ADK Adenylate kinase 1, chloroplastic, Arabidopsis thaliana

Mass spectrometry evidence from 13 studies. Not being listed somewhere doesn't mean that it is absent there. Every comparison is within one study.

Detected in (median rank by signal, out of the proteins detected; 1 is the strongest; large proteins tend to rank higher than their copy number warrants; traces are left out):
mature pollen; no. 1900 of 3700 (1 study)
root; no. 2800 of 7100 (4 studies, 2000 to 2900)
whole plant; no. 2600 of 4900 (3 studies, 1900 to 4200)

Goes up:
Arabidopsis thaliana suspension cell cultures; phosphate vs phosphate-starved: 2.3-fold (n=4)
Arabidopsis thaliana suspension cell cultures; phosphite vs phosphate-starved: 3.6-fold (n=4)
leaves of mature rosette of Arabidopsis thaliana; ciaf1-1 mutant vs wild type Col-0: 1.8-fold (n=2)
seedlings of Arabidopsis thaliana Col-0; 150 mM NaCl for 2 days vs untreated, in Col-0: quantified only in Col-0 salt (n=3)
8-day-old dark-grown seedlings of Arabidopsis thaliana; lon1-1 mutant vs wild type Col-0: 5.7-fold (n=3)

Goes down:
Arabidopsis thaliana Col-0 plants; carbon starvation vs control with carbon: 6.3-fold (n=4)
Arabidopsis thaliana plants; carbon starvation vs control with carbon, in atg7 knockout: 2.5-fold (n=4)

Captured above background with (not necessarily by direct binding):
anti-HA pull-downs from mitochondria purified from Arabidopsis thaliana; mtIF3-HA pull-down vs wild-type control pull-down: quantified only in mtIF3-HA (n=2)